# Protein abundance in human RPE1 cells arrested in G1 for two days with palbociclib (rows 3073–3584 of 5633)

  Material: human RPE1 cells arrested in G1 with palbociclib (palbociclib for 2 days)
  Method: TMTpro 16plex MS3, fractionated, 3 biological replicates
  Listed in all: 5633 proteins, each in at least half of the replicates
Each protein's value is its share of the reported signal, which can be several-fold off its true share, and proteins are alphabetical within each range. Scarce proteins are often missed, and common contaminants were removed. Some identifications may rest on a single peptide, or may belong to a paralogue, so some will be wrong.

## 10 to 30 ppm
  AAMDC (Mth938 domain-containing protein)
  ABHD16A (Phosphatidylserine lipase ABHD16A)
  ABLIM1 (Actin-binding LIM protein 1)
  ACBD5 (Acyl-CoA-binding domain-containing protein 5)
  ACOX3 (Peroxisomal acyl-coenzyme A oxidase 3)
  ACP1 (Low molecular weight phosphotyrosine protein phosphatase)
  ACSS2 (Acetyl-coenzyme A synthetase, cytoplasmic)
  ACYP1 (Acylphosphatase-1)
  ADAM17 (Disintegrin and metalloproteinase domain-containing protein 17)
  ADNP (Activity-dependent neuroprotector homeobox protein)
  ADO (2-aminoethanethiol dioxygenase)
  ADPGK (ADP-dependent glucokinase)
  AFG2A (ATPase family gene 2 protein homolog A)
  AFG2B (ATPase family gene 2 protein homolog B)
  AGBL2 (Cytosolic carboxypeptidase 2)
  AIDA (Axin interactor, dorsalization-associated protein)
  AIFM2 (Ferroptosis suppressor protein 1)
  AK5 (Adenylate kinase isoenzyme 5)
  AKAP13 (A-kinase anchor protein 13)
  ANKHD1 (Ankyrin repeat and KH domain-containing protein 1)
  ANKMY2 (Ankyrin repeat and MYND domain-containing protein 2)
  ANKRD52 (Serine/threonine-protein phosphatase 6 regulatory ankyrin repeat subunit C)
  ANTXR2 (Anthrax toxin receptor 2)
  AP1S1 (AP-1 complex subunit sigma-1A)
  APOOL (MICOS complex subunit MIC27)
  AQR (RNA helicase aquarius)
  ARHGDIB (Rho GDP-dissociation inhibitor 2)
  ARMC1 (Armadillo repeat-containing protein 1)
  ARMH3 (Armadillo-like helical domain-containing protein 3)
  ARSB (Arylsulfatase B)
  AS3MT (Arsenite methyltransferase)
  ATG12 (Ubiquitin-like protein ATG12)
  ATOX1 (Copper transport protein ATOX1)
  ATP2C1 (Calcium-transporting ATPase type 2C member 1)
  ATP6AP1 (V-type proton ATPase subunit S1)
  ATP6V0C (V-type proton ATPase 16 kDa proteolipid subunit c)
  AUP1 (Lipid droplet-regulating VLDL assembly factor AUP1)
  AVEN (Cell death regulator Aven)
  B3GLCT (Beta-1,3-glucosyltransferase)
  B4GALT1 (Beta-1,4-galactosyltransferase 1)
  B4GAT1 (Beta-1,4-glucuronyltransferase 1)
  BABAM1 (BRISC and BRCA1-A complex member 1)
  BAG4 (BAG family molecular chaperone regulator 4)
  BAX (Apoptosis regulator BAX)
  BCKDHA (2-oxoisovalerate dehydrogenase subunit alpha, mitochondrial)
  BCS1L (Mitochondrial chaperone BCS1)
  BET1L (BET1-like protein)
  BID (BH3-interacting domain death agonist)
  BLM (RecQ-like DNA helicase BLM)
  BMP2K (BMP-2-inducible protein kinase)
  BOD1L1 (Biorientation of chromosomes in cell division protein 1-like 1)
  C11orf98 (Uncharacterized protein C11orf98)
  C3orf38 (Uncharacterized protein C3orf38)
  C8orf33 (UPF0488 protein C8orf33)
  C9orf78 (Splicing factor C9orf78)
  CACUL1 (CDK2-associated and cullin domain-containing protein 1)
  CAPN5 (Calpain-5)
  CAPN7 (Calpain-7)
  CARD19 (Caspase recruitment domain-containing protein 19)
  CASC3 (Protein CASC3)
  CASP4 (Caspase-4)
  CASP8 (Caspase-8)
  CBX1 (Chromobox protein homolog 1)
  CC2D1A (Coiled-coil and C2 domain-containing protein 1A)
  CCDC51 (Mitochondrial potassium channel)
  CCDC9 (Coiled-coil domain-containing protein 9)
  CCDC91 (Coiled-coil domain-containing protein 91)
  CCNT1 (Cyclin-T1)
  CD276 (CD276 antigen)
  CD55 (Complement decay-accelerating factor)
  CD63 (CD63 antigen)
  CDC123 (Translation initiation factor eIF2 assembly protein)
  CDC27 (Cell division cycle protein 27 homolog)
  CDC42BPA (Serine/threonine-protein kinase MRCK alpha)
  CDK11B (Cyclin-dependent kinase 11B)
  CEMIP2 (Cell surface hyaluronidase CEMIP2)
  CEP41 (Centrosomal protein of 41 kDa)
  CFAP36 (Cilia- and flagella-associated protein 36)
  CFH (Complement factor H)
  CGGBP1 (CGG triplet repeat-binding protein 1)
  CHCHD4 (Mitochondrial intermembrane space import and assembly protein 40)
  CHD1L (Chromodomain-helicase-DNA-binding protein 1-like)
  CHD2 (Chromodomain-helicase-DNA-binding protein 2)
  CHID1 (Chitinase domain-containing protein 1)
  CHLSN (Protein cholesin)
  CHMP2A (Charged multivesicular body protein 2a)
  CHMP4A (Charged multivesicular body protein 4a)
  CHMP7 (Charged multivesicular body protein 7)
  CHP1 (Calcineurin B homologous protein 1)
  CHPF (Chondroitin sulfate synthase 2)
  CKS2 (Cyclin-dependent kinases regulatory subunit 2)
  CLASP2 (CLIP-associating protein 2)
  CLCN7 (H(+)/Cl(-) exchange transporter 7)
  CLNS1A (Methylosome subunit pICln)
  CLPP (ATP-dependent Clp protease proteolytic subunit, mitochondrial)
  CLPTM1L (Lipid scramblase CLPTM1L)
  CNOT7 (CCR4-NOT transcription complex subunit 7)
  CNOT9 (CCR4-NOT transcription complex subunit 9)
  COASY (Bifunctional coenzyme A synthase)
  COG2 (Conserved oligomeric Golgi complex subunit 2)
  COG4 (Conserved oligomeric Golgi complex subunit 4)
  COG5 (Conserved oligomeric Golgi complex subunit 5)
  COG6 (Conserved oligomeric Golgi complex subunit 6)
  COMMD10 (COMM domain-containing protein 10)
  COMMD2 (COMM domain-containing protein 2)
  COPZ2 (Coatomer subunit zeta-2)
  COX15 (Heme A synthase COX15)
  CPS1 (Carbamoyl-phosphate synthase [ammonia], mitochondrial)
  CRYAB (Alpha-crystallin B chain)
  CTCF (Transcriptional repressor CTCF)
  CTPS2 (CTP synthase 2)
  CTSZ (Cathepsin Z)
  CYB5A (Cytochrome b5)
  DARS2 (Aspartate--tRNA ligase, mitochondrial)
  DCBLD2 (Discoidin, CUB and LCCL domain-containing protein 2)
  DCP1A (mRNA-decapping enzyme 1A)
  DCUN1D1 (DCN1-like protein 1)
  DDX10 (Probable ATP-dependent RNA helicase DDX10)
  DDX56 (Probable ATP-dependent RNA helicase DDX56)
  DEGS1 (Sphingolipid delta(4)-desaturase DES1)
  DHCR7 (7-dehydrocholesterol reductase)
  DHRS7B (Dehydrogenase/reductase SDR family member 7B)
  DMAP1 (DNA methyltransferase 1-associated protein 1)
  DNAAF5 (Dynein axonemal assembly factor 5)
  DNAJC1 (DnaJ homolog subfamily C member 1)
  DNAJC19 (Mitochondrial import inner membrane translocase subunit TIM14)
  DOP1B (Protein DOP1B)
  DPH5 (Diphthine methyl ester synthase)
  DPP7 (Dipeptidyl peptidase 2)
  DR1 (Protein Dr1)
  DRAP1 (Dr1-associated corepressor)
  DUSP12 (Dual specificity protein phosphatase 12)
  DUSP23 (Dual specificity protein phosphatase 23)
  DYNC2I2 (Cytoplasmic dynein 2 intermediate chain 2)
  DYNLT3 (Dynein light chain Tctex-type 3)
  ECD (Protein ecdysoneless homolog)
  EDEM3 (ER degradation-enhancing alpha-mannosidase-like protein 3)
  EIF4E2 (Eukaryotic translation initiation factor 4E type 2)
  EMC10 (ER membrane protein complex subunit 10)
  EMC4 (ER membrane protein complex subunit 4)
  ENDOG (Endonuclease G, mitochondrial)
  EP300 (Histone acetyltransferase p300)
  EPS15 (Epidermal growth factor receptor substrate 15)
  ETNK1 (Ethanolamine kinase 1)
  EXOSC8 (Exosome complex component RRP43)
  FADD (FAS-associated death domain protein)
  FADS3 (Fatty acid desaturase 3)
  FAF1 (FAS-associated factor 1)
  FAM162A (Protein FAM162A)
  FAM234A (Protein FAM234A)
  FAM91A1 (Protein FAM91A1)
  FAR1 (Fatty acyl-CoA reductase 1)
  FASTKD5 (FAST kinase domain-containing protein 5, mitochondrial)
  FDXR (NADPH:adrenodoxin oxidoreductase, mitochondrial)
  FILIP1L (Filamin A-interacting protein 1-like)
  FUCA1 (Tissue alpha-L-fucosidase)
  FUT8 (Alpha-(1,6)-fucosyltransferase)
  FYTTD1 (UAP56-interacting factor)
  GABARAPL1 (Gamma-aminobutyric acid receptor-associated protein-like 1)
  GABARAPL2 (Gamma-aminobutyric acid receptor-associated protein-like 2)
  GABPA (GA-binding protein alpha chain)
  GALM (Galactose mutarotase)
  GATD1 (Glutamine amidotransferase-like class 1 domain-containing protein 1)
  GFM2 (Ribosome-releasing factor 2, mitochondrial)
  GGA3 (ADP-ribosylation factor-binding protein GGA3)
  GHITM (Growth hormone-inducible transmembrane protein)
  GIT1 (ARF GTPase-activating protein GIT1)
  GJA1 (Gap junction alpha-1 protein)
  GJC2 (Gap junction gamma-2 protein)
  GLRX (Glutaredoxin-1)
  GNA12 (Guanine nucleotide-binding protein subunit alpha-12)
  GNAI1 (Guanine nucleotide-binding protein G(i) subunit alpha-1)
  GNG5 (Guanine nucleotide-binding protein G(I)/G(S)/G(O) subunit gamma-5)
  GOSR2 (Golgi SNAP receptor complex member 2)
  GPD1L (Glycerol-3-phosphate dehydrogenase 1-like protein)
  GPR108 (Protein GPR108)
  GRN (Progranulin)
  GTF2F1 (General transcription factor IIF subunit 1)
  GUK1 (Guanylate kinase)
  GULP1 (PTB domain-containing engulfment adapter protein 1)
  GUSB (Beta-glucuronidase)
  HDAC7 (Histone deacetylase 7)
  HDDC2 (5'-deoxynucleotidase HDDC2)
  HEXIM1 (Protein HEXIM1)
  HGH1 (Protein HGH1 homolog)
  HIP1R (Huntingtin-interacting protein 1-related protein)
  HMOX1 (Heme oxygenase 1)
  HOXC8 (Homeobox protein Hox-C8)
  HPS6 (BLOC-2 complex member HPS6)
  HRAS (GTPase HRas)
  HSD17B11 (Estradiol 17-beta-dehydrogenase 11)
  HSF1 (Heat shock factor protein 1)
  HSPA4L (Heat shock 70 kDa protein 4L)
  HYI (Putative hydroxypyruvate isomerase)
  IFIT5 (Interferon-induced protein with tetratricopeptide repeats 5)
  IFT27 (Intraflagellar transport protein 27 homolog)
  IGFBP3 (Insulin-like growth factor-binding protein 3)
  INPP1 (Inositol polyphosphate 1-phosphatase)
  INPP4B (Inositol polyphosphate 4-phosphatase type II)
  INTS3 (Integrator complex subunit 3)
  IPO8 (Importin-8)
  IREB2 (Iron-responsive element-binding protein 2)
  IRF2BP2 (Interferon regulatory factor 2-binding protein 2)
  ISY1 (Pre-mRNA-splicing factor ISY1 homolog)
  ITGA6 (Integrin alpha-6)
  ITM2B (Integral membrane protein 2B)
  JAGN1 (Protein jagunal homolog 1)
  JMJD6 (Bifunctional arginine demethylase and lysyl-hydroxylase JMJD6)
  JPT2 (Jupiter microtubule associated homolog 2)
  KCNMA1 (Calcium-activated potassium channel subunit alpha-1)
  KCTD12 (BTB/POZ domain-containing protein KCTD12)
  KDM1A (Lysine-specific histone demethylase 1A)
  KDM2A (Lysine-specific demethylase 2A)
  KPNA1 (Importin subunit alpha-5)
  KYAT3 (Kynurenine--oxoglutarate transaminase 3)
  LAMTOR2 (Ragulator complex protein LAMTOR2)
  LAMTOR3 (Ragulator complex protein LAMTOR3)
  LEMD2 (LEM domain-containing protein 2)
  LEO1 (RNA polymerase-associated protein LEO1)
  LGALS8 (Galectin-8)
  LIMD1 (LIM domain-containing protein 1)
  LIN7C (Protein lin-7 homolog C)
  LMCD1 (LIM and cysteine-rich domains protein 1)
  LMF2 (Lipase maturation factor 2)
  LPXN (Leupaxin)
  LRCH3 (DISP complex protein LRCH3)
  LRRC57 (Leucine-rich repeat-containing protein 57)
  LRRFIP2 (Leucine-rich repeat flightless-interacting protein 2)
  LRSAM1 (E3 ubiquitin-protein ligase LRSAM1)
  LSM12 (Protein LSM12)
  LZIC (Protein LZIC)
  MAN1A2 (Mannosyl-oligosaccharide 1,2-alpha-mannosidase IB)
  MAP2 (Microtubule-associated protein 2)
  MAP2K4 (Dual specificity mitogen-activated protein kinase kinase 4)
  MAPK8IP3 (C-Jun-amino-terminal kinase-interacting protein 3)
  MAPKAPK3 (MAP kinase-activated protein kinase 3)
  MAPRE2 (Microtubule-associated protein RP/EB family member 2)
  MARK3 (MAP/microtubule affinity-regulating kinase 3)
  MAST4 (Microtubule-associated serine/threonine-protein kinase 4)
  MAZ (Myc-associated zinc finger protein)
  MBD1 (Methyl-CpG-binding domain protein 1)
  MBLAC2 (Acyl-coenzyme A thioesterase MBLAC2)
  MED15 (Mediator of RNA polymerase II transcription subunit 15)
  MFAP1 (Microfibrillar-associated protein 1)
  MFF (Mitochondrial fission factor)
  Mgu (Uroporphyrinogen-III synthase)
  MIPEP (Mitochondrial intermediate peptidase)
  MLPH (Melanophilin)
  MME (Neprilysin)
  MMP2 (72 kDa type IV collagenase)
  MRPL10 (Large ribosomal subunit protein uL10m)
  MRPL17 (Large ribosomal subunit protein bL17m)
  MRPL2 (Large ribosomal subunit protein uL2m)
  MRPL23 (Large ribosomal subunit protein uL23m)
  MRPL35 (Large ribosomal subunit protein bL35m)
  MRPL41 (Large ribosomal subunit protein mL41)
  MRPL43 (Large ribosomal subunit protein mL43)
  MRPL45 (Large ribosomal subunit protein mL45)
  MRPL53 (Large ribosomal subunit protein mL53)
  MRPS18B (Small ribosomal subunit protein mS40)
  MRPS26 (Small ribosomal subunit protein mS26)
  MRRF (Ribosome-recycling factor, mitochondrial)
  MSI2 (RNA-binding protein Musashi homolog 2)
  MSRA (Mitochondrial peptide methionine sulfoxide reductase)
  MSTO1 (Protein misato homolog 1)
  MT1E (Metallothionein-1E)
  MTHFS (5-formyltetrahydrofolate cyclo-ligase)
  MTMR6 (Phosphatidylinositol-3,5-bisphosphate 3-phosphatase MTMR6)
  MTX1 (Metaxin-1)
  MUL1 (Mitochondrial ubiquitin ligase activator of NFKB 1)
  MXRA7 (Matrix-remodeling-associated protein 7)
  MYCBP2 (E3 ubiquitin-protein ligase MYCBP2)
  MYPN (Myopalladin)
  NACC1 (Nucleus accumbens-associated protein 1)
  NAGA (Alpha-N-acetylgalactosaminidase)
  NAGLU (Alpha-N-acetylglucosaminidase)
  NAT14 (Probable N-acetyltransferase 14)
  NCK1 (SH2/SH3 adapter protein NCK1)
  NDRG1 (Protein NDRG1)
  NDUFA2 (NADH dehydrogenase [ubiquinone] 1 alpha subcomplex subunit 2)
  NDUFC2 (NADH dehydrogenase [ubiquinone] 1 subunit C2)
  NECTIN2 (Nectin-2)
  NEDD8 (Ubiquitin-like protein NEDD8)
  NEU1 (Sialidase-1)
  NFKBIB (NF-kappa-B inhibitor beta)
  NLE1 (Notchless protein homolog 1)
  NLRP10 (NACHT, LRR and PYD domains-containing protein 10)
  NME3 (Nucleoside diphosphate kinase 3)
  NMNAT1 (Nicotinamide/nicotinic acid mononucleotide adenylyltransferase 1)
  NOA1 (Nitric oxide-associated protein 1)
  NOC4L (Nucleolar complex protein 4 homolog)
  NOL7 (U3 small nucleolar RNA-associated protein NOL7)
  NPTN (Neuroplastin)
  NRAS (GTPase NRas)
  NRBF2 (Nuclear receptor-binding factor 2)
  NSMCE3 (Non-structural maintenance of chromosomes element 3 homolog)
  NSRP1 (Nuclear speckle splicing regulatory protein 1)
  NT5C (5'(3')-deoxyribonucleotidase, cytosolic type)
  NTPCR (Cancer-related nucleoside-triphosphatase)
  NUB1 (NEDD8 ultimate buster 1)
  NUP43 (Nucleoporin Nup43)
  OAS3 (2'-5'-oligoadenylate synthase 3)
  ODR4 (Protein odr-4 homolog)
  OGFR (Opioid growth factor receptor)
  OPHN1 (Oligophrenin-1)
  ORC2 (Origin recognition complex subunit 2)
  OS9 (Protein OS-9)
  OSBPL1A (Oxysterol-binding protein-related protein 1)
  OSBPL9 (Oxysterol-binding protein-related protein 9)
  P3H4 (Endoplasmic reticulum protein SC65)
  PAK4 (Serine/threonine-protein kinase PAK 4)
  PAPOLA (Poly(A) polymerase alpha)
  PARD3 (Partitioning defective 3 homolog)
  PARP14 (Protein mono-ADP-ribosyltransferase PARP14)
  PBRM1 (Protein polybromo-1)
  PCBD1 (Pterin-4-alpha-carbinolamine dehydratase)
  PCBP3 (Poly(rC)-binding protein 3)
  PDGFRB (Platelet-derived growth factor receptor beta)
  PDHX (Pyruvate dehydrogenase protein X component, mitochondrial)
  PDLIM2 (PDZ and LIM domain protein 2)
  PDPK1 (3-phosphoinositide-dependent protein kinase 1)
  PEF1 (Peflin)
  PEX3 (Peroxisomal biogenesis factor 3)
  PEX5 (Peroxisomal targeting signal 1 receptor)
  PHF3 (PHD finger protein 3)
  PI4KA (Phosphatidylinositol 4-kinase alpha)
  PIGK (GPI-anchor transamidase)
  PIGS (GPI-anchor transamidase component PIGS)
  PIGT (GPI-anchor transamidase component PIGT)
  PIH1D1 (PIH1 domain-containing protein 1)
  PIP4K2A (Phosphatidylinositol 5-phosphate 4-kinase type-2 alpha)
  PIR (Pirin)
  PITHD1 (PITH domain-containing protein 1)
  PKD2 (Polycystin-2)
  PLA2G15 (Lysosomal phospholipase A and acyltransferase)
  PLAUR (Urokinase plasminogen activator surface receptor)
  PLEKHG3 (Pleckstrin homology domain-containing family G member 3)
  PLEKHO2 (Pleckstrin homology domain-containing family O member 2)
  PLIN2 (Perilipin-2)
  PLPP3 (Phospholipid phosphatase 3)
  PMVK (Phosphomevalonate kinase)
  POGLUT1 (Protein O-glucosyltransferase 1)
  POLR1G (DNA-directed RNA polymerase I subunit RPA34)
  POLR2H (DNA-directed RNA polymerases I, II, and III subunit RPABC3)
  POLR2J (DNA-directed RNA polymerase II subunit RPB11-a)
  POLR3A (DNA-directed RNA polymerase III subunit RPC1)
  PPIE (Peptidyl-prolyl cis-trans isomerase E)
  PPIL2 (RING-type E3 ubiquitin-protein ligase PPIL2)
  PPIP5K2 (Inositol hexakisphosphate and diphosphoinositol-pentakisphosphate kinase 2)
  PPP1R10 (Serine/threonine-protein phosphatase 1 regulatory subunit 10)
  PPP1R13L (RelA-associated inhibitor)
  PPP1R14B (Protein phosphatase 1 regulatory subunit 14B)
  PPP2R5C (Serine/threonine-protein phosphatase 2A 56 kDa regulatory subunit gamma isoform)
  PPP4R3A (Serine/threonine-protein phosphatase 4 regulatory subunit 3A)
  PRKCI (Protein kinase C iota type)
  PRMT7 (Protein arginine N-methyltransferase 7)
  PRORP (Mitochondrial ribonuclease P catalytic subunit)
  PSMB9 (Proteasome subunit beta type-9)
  PTPN14 (Tyrosine-protein phosphatase non-receptor type 14)
  PTPN2 (Tyrosine-protein phosphatase non-receptor type 2)
  PTPN9 (Tyrosine-protein phosphatase non-receptor type 9)
  PTPRB (Receptor-type tyrosine-protein phosphatase beta)
  PTPRJ (Receptor-type tyrosine-protein phosphatase eta)
  PTRHD1 (Putative peptidyl-tRNA hydrolase PTRHD1)
  PVR (Poliovirus receptor)
  PYM1 (Partner of Y14 and mago)
  RAB23 (Ras-related protein Rab-23)
  RAB5A (Ras-related protein Rab-5A)
  RABIF (Guanine nucleotide exchange factor MSS4)
  RABL3 (Rab-like protein 3)
  RAD21 (Double-strand-break repair protein rad21 homolog)
  RAF1 (RAF proto-oncogene serine/threonine-protein kinase)
  RALBP1 (RalA-binding protein 1)
  RAP2C (Ras-related protein Rap-2c)
  RASA2 (Ras GTPase-activating protein 2)
  RASA3 (Ras GTPase-activating protein 3)
  RASAL2 (Ras GTPase-activating protein nGAP)
  RBBP5 (Retinoblastoma-binding protein 5)
  RBBP6 (E3 ubiquitin-protein ligase RBBP6)
  RBCK1 (RanBP-type and C3HC4-type zinc finger-containing protein 1)
  RBM6 (RNA-binding protein 6)
  RFC3 (Replication factor C subunit 3)
  RICTOR (Rapamycin-insensitive companion of mTOR)
  RINT1 (RAD50-interacting protein 1)
  RIPOR1 (Rho family-interacting cell polarization regulator 1)
  RLIG1 (RNA ligase 1)
  RNF25 (E3 ubiquitin-protein ligase RNF25)
  RNPS1 (RNA-binding protein with serine-rich domain 1)
  RPE (Ribulose-phosphate 3-epimerase)
  RPS6KA1 (Ribosomal protein S6 kinase alpha-1)
  RRM2B (Ribonucleoside-diphosphate reductase subunit M2 B)
  RUFY2 (RUN and FYVE domain-containing protein 2)
  RUSF1 (RUS family member 1)
  SAP30BP (SAP30-binding protein)
  SBNO2 (Protein strawberry notch homolog 2)
  SDAD1 (Protein SDA1 homolog)
  SDC2 (Syndecan-2)
  SDC4 (Syndecan-4)
  SDCBP (Syntenin-1)
  SELENOF (Selenoprotein F)
  SENP3 (Sentrin-specific protease 3)
  SERF2 (Small EDRK-rich factor 2)
  SETD3 (Actin-histidine N-methyltransferase)
  SF3B4 (Splicing factor 3B subunit 4)
  SH3RF1 (E3 ubiquitin-protein ligase SH3RF1)
  SIGMAR1 (Sigma non-opioid intracellular receptor 1)
  SIL1 (Nucleotide exchange factor SIL1)
  SLC25A12 (Electrogenic aspartate/glutamate antiporter SLC25A12, mitochondrial)
  SLC25A22 (Mitochondrial glutamate carrier 1)
  SLC26A2 (Sulfate transporter)
  SLC35B2 (Adenosine 3'-phospho 5'-phosphosulfate transporter 1)
  SLC39A10 (Zinc transporter ZIP10)
  SMAD1 (Mothers against decapentaplegic homolog 1)
  SMAP2 (Stromal membrane-associated protein 2)
  SMARCA2 (SWI/SNF-related matrix-associated actin-dependent regulator of chromatin subfamily A member 2)
  SMARCB1 (SWI/SNF-related matrix-associated actin-dependent regulator of chromatin subfamily B member 1)
  SMARCD3 (SWI/SNF-related matrix-associated actin-dependent regulator of chromatin subfamily D member 3)
  SMPD1 (Sphingomyelin phosphodiesterase)
  SNRPE (Small nuclear ribonucleoprotein E)
  SNX4 (Sorting nexin-4)
  SOAT1 (Sterol O-acyltransferase 1)
  SP1 (Transcription factor Sp1)
  SREK1 (Splicing regulatory glutamine/lysine-rich protein 1)
  SRXN1 (Sulfiredoxin-1)
  STAMBP (STAM-binding protein)
  STAT5A (Signal transducer and activator of transcription 5A)
  STAU2 (Double-stranded RNA-binding protein Staufen homolog 2)
  STEAP3 (Metalloreductase STEAP3)
  STING1 (Stimulator of interferon genes protein)
  STK25 (Serine/threonine-protein kinase 25)
  STRN (Striatin)
  STX5 (Syntaxin-5)
  SUOX (Sulfite oxidase, mitochondrial)
  SYNPO (Synaptopodin)
  SYT1 (Synaptotagmin-1)
  TAF7 (Transcription initiation factor TFIID subunit 7)
  TARS2 (Threonine--tRNA ligase, mitochondrial)
  TBC1D10B (TBC1 domain family member 10B)
  TBC1D2B (TBC1 domain family member 2B)
  TBC1D9B (TBC1 domain family member 9B)
  TFE3 (Transcription factor E3)
  THOC5 (THO complex subunit 5)
  THUMPD3 (tRNA (guanine(6)-N(2))-methyltransferase THUMP3)
  TMCO3 (Transmembrane and coiled-coil domain-containing protein 3)
  TMEM192 (Transmembrane protein 192)
  TMEM201 (Transmembrane protein 201)
  TMEM209 (Transmembrane protein 209)
  TMEM237 (Transmembrane protein 237)
  TMEM87A (Transmembrane protein 87A)
  TMX4 (Thioredoxin-related transmembrane protein 4)
  TOLLIP (Toll-interacting protein)
  TOMM22 (Mitochondrial import receptor subunit TOM22 homolog)
  TOR1AIP2 (Torsin-1A-interacting protein 2)
  TP53RK (EKC/KEOPS complex subunit TP53RK)
  TPCN1 (Two pore channel protein 1)
  TRADD (Tumor necrosis factor receptor type 1-associated DEATH domain protein)
  TRAPPC1 (Trafficking protein particle complex subunit 1)
  TRAPPC11 (Trafficking protein particle complex subunit 11)
  TRAPPC12 (Trafficking protein particle complex subunit 12)
  TRAPPC13 (Trafficking protein particle complex subunit 13)
  TRAPPC6B (Trafficking protein particle complex subunit 6B)
  TRIM16 (Tripartite motif-containing protein 16)
  TRIM22 (E3 ubiquitin-protein ligase TRIM22)
  TRIM38 (E3 ubiquitin-protein ligase TRIM38)
  TRIM56 (E3 ubiquitin-protein ligase TRIM56)
  TRIP13 (Pachytene checkpoint protein 2 homolog)
  TTC4 (Tetratricopeptide repeat protein 4)
  TUBB2A (Tubulin beta-2A chain)
  UBA5 (Ubiquitin-like modifier-activating enzyme 5)
  UBAP1 (Ubiquitin-associated protein 1)
  UBAP2 (Ubiquitin-associated protein 2)
  UBE2F (NEDD8-conjugating enzyme UBE2F)
  UBE2H (Ubiquitin-conjugating enzyme E2 H)
  UBE2J1 (Ubiquitin-conjugating enzyme E2 J1)
  UBE4A (Ubiquitin conjugation factor E4 A)
  UBP1 (Upstream-binding protein 1)
  UGCG (Ceramide glucosyltransferase)
  UHRF1 (E3 ubiquitin-protein ligase UHRF1)
  UPF2 (Regulator of nonsense transcripts 2)
  UQCR11 (Cytochrome b-c1 complex subunit 10)
  URI1 (Unconventional prefoldin RPB5 interactor 1)
  USE1 (Vesicle transport protein USE1)
  USP11 (Ubiquitin carboxyl-terminal hydrolase 11)
  USP16 (Ubiquitin carboxyl-terminal hydrolase 16)
  USP8 (Ubiquitin carboxyl-terminal hydrolase 8)
  UTP25 (U3 small nucleolar RNA-associated protein 25 homolog)
  VEPH1 (Ventricular zone-expressed PH domain-containing protein homolog 1)
  VEZT (Vezatin)
  VIPAS39 (Spermatogenesis-defective protein 39 homolog)
  VKORC1 (Vitamin K epoxide reductase complex subunit 1)
  VPS33A (Vacuolar protein sorting-associated protein 33A)
  VPS51 (Vacuolar protein sorting-associated protein 51 homolog)
  VPS53 (Vacuolar protein sorting-associated protein 53 homolog)
  VRK1 (Serine/threonine-protein kinase VRK1)
  VTI1A (Vesicle transport through interaction with t-SNAREs homolog 1A)
  VTI1B (Vesicle transport through interaction with t-SNAREs homolog 1B)
  VWA8 (von Willebrand factor A domain-containing protein 8)
  WASHC2C (WASH complex subunit 2C)
  WASL (Actin nucleation-promoting factor WASL)
  WDR37 (WD repeat-containing protein 37)
  WDR45 (WD repeat domain phosphoinositide-interacting protein 4)
  WDR47 (WD repeat-containing protein 47)
  WDR70 (WD repeat-containing protein 70)
  WDR75 (WD repeat-containing protein 75)
  WDSUB1 (WD repeat, SAM and U-box domain-containing protein 1)
  XAB2 (Pre-mRNA-splicing factor SYF1)
  ZFPL1 (Zinc finger protein-like 1)
  ZNF48 (Zinc finger protein 48)
  ZNF512 (Zinc finger protein 512)
  ZNF598 (E3 ubiquitin-protein ligase ZNF598)
  ZNG1F (Zinc-regulated GTPase metalloprotein activator 1F)
  ZZEF1 (Zinc finger ZZ-type and EF-hand domain-containing protein 1)